== Homo sapiens NLRP9 (NACHT, LRR and PYD domains-containing protein 9) [Q7RTR0] ==

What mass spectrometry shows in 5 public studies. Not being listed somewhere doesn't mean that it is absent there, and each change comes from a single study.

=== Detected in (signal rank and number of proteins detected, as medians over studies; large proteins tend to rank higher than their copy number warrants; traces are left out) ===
- oocytes — rank 10 of 1900 (1 study)
- 2-cell embryo — rank 31 of 6100 (1 study)
- germinal vesicle oocytes — rank 35 of 6000 (1 study)
- blastocyst — rank 59 of 5800 (1 study)
- iPSC-derived neural stem cells — rank 630 of 1500 (1 study)
- iPSC-derived neural stem cells (Homo sapiens with Dengue virus) — rank 700 of 1500 (1 study)
- iPSC-derived neural stem cells (Homo sapiens with Zika virus) — rank 830 of 1500 (1 study)
- embryo — rank 800 of 1200 (1 study)

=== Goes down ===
- human U251 glioblastoma cells under continuous temozolomide treatment; temozolomide for 6 days vs untreated: quantified only in Day 0 (n=5)